Title: Danio rerio unc45a Protein unc-45 homolog A

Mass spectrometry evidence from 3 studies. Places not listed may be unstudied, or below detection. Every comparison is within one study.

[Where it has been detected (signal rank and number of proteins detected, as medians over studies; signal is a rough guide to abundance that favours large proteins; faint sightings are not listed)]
- PAC2 cells; rank 1600 of 6400 (1 study)
- embryo; rank 1400 of 3800 (1 study)
- larval trunk; rank 3700 of 6800 (1 study)

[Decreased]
- day 28 (late stationary phase) vs day 4 (early exponential phase), in zebrafish PAC2 embryonic cell line cultured cells: 2.6× (n=3)
- day 18 (early stationary phase) vs day 7 (mid-exponential phase), in zebrafish PAC2 embryonic cell line cultured cells: 1.7× (n=3)